GUK1 Guanylate kinase, Gallus gallus [A0A1D5PRY0]

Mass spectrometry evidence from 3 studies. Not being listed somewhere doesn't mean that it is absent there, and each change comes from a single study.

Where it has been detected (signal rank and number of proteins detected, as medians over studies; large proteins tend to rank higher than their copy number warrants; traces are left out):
• DT40 cells | rank 2100 of 6100 (1 study)
• chondrogenic micromass culture | rank 3200 of 5900 (1 study)
• midbrain | rank 3800 of 5800 (1 study)